**Daphnia magna EOG090X0BXY NADH dehydrogenase [ubiquinone] iron-sulfur protein 3, mitochondrial**

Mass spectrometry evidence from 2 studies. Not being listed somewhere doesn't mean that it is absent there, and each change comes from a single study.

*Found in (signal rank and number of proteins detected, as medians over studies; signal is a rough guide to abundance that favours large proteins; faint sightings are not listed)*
• whole body | #620 of 4400 (1 study)
• gut | #740 of 5000 (1 study)
• whole organism | #550 of 2300 (1 study)